**CTSH (Pro-cathepsin H) in Bos taurus**

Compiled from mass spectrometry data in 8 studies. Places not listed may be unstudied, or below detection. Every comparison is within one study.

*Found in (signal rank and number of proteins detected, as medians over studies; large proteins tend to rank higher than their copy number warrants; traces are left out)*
* rumen wall — #110 of 560 (1 study)
* liver — #340 of 720 (1 study)
* kidney — #990 of 5200 (1 study)
* granulosa cells — #1000 of 4100 (1 study)
* myoblasts — #1900 of 4800 (1 study)
* blastocyst — #1400 of 2300 (1 study)

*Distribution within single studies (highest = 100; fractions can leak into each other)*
* ovarian medulla decellularized extracellular matrix 100, endometrium decellularized extracellular matrix 82, oviduct decellularized extracellular matrix 28

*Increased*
* TNFα/IL-6/sIL-6R cytokines vs untreated, in culture medium of knee articular cartilage explants from 1-2-week-old calves: quantified only in cytokines (n=3)
* mechanical injury vs uninjured, in culture medium of knee articular cartilage explants from 1-2-week-old calves: quantified only in injury (n=3)
* injury plus cytokines vs untreated, in culture medium of knee articular cartilage explants from 1-2-week-old calves: quantified only in injury + cytokines (n=3)
* estrous cycle day >18 vs day 13-17 (regression), in corpus luteum of German Fleckvieh dairy cows: 5.2-fold (n=8)

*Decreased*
* conventional differentiation medium vs undifferentiated myoblasts in myoblast medium, in primary bovine myoblast lines derived from skeletal muscle and expanded in culture: 1.4-fold (n=2)

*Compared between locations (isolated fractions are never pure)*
* endometrium vs oviduct, in Bos taurus decellularized extracellular matrix: 2.8-fold higher (n=10)
* ovarian cortex vs ovarian medulla, in Bos taurus decellularized extracellular matrix: 1.9-fold lower (n=10)